Equus caballus EPS8 Epidermal growth factor receptor pathway substrate 8

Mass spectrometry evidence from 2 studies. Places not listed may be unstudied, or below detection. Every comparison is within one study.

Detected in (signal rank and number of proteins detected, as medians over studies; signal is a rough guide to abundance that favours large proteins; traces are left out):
* superficial digital flexor tendon	#630 of 4600 (1 study)
* deep digital flexor tendon	#650 of 3900 (1 study)
* common digital extensor tendon	#740 of 3800 (1 study)
* articular cartilage	#1600 of 3000 (1 study)